# Edem3 – alpha-1 2-Mannosidase, Mesocricetus auratus

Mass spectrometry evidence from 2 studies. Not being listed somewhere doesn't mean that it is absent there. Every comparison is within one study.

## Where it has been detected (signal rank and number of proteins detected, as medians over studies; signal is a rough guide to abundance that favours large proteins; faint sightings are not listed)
  BHK-21 cells: no. 1400 of 7000 (1 study)
  inferior colliculus: no. 2500 of 5000 (1 study)

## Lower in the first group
  4 °C cold exposure vs 37 °C [hamster BHK-21 fibroblast cells]: 1.4-fold (n=4)